LOC123098662 (Proteasome subunit alpha type) in Triticum aestivum

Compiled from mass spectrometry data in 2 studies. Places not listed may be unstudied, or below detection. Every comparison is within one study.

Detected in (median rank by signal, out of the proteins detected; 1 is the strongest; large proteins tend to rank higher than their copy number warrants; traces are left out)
* leaf	rank 140 of 4100 (1 study)
* root	rank 400 of 6100 (1 study)

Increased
* drought (20% PEG-6000, 8 days) vs control, in leaves of hydroponically grown wheat seedlings (cultivar Leningradskaya 6): 1.3x (n=3)